hrm – Integration host factor subunit alpha Short in Rhizobium favelukesii

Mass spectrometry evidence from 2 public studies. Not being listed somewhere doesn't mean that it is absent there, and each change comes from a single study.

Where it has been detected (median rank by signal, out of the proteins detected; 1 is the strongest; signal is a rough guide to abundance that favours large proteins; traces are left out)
• cultured cells; #10 of 3300 (1 study)

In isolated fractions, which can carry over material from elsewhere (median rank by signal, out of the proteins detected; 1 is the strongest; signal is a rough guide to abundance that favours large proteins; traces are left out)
• cultured cells, cytosol; #10 of 1800 (1 study)
• cultured cells, culture medium; #160 of 1000 (1 study)
• cultured cells, membranes; #780 of 2800 (1 study)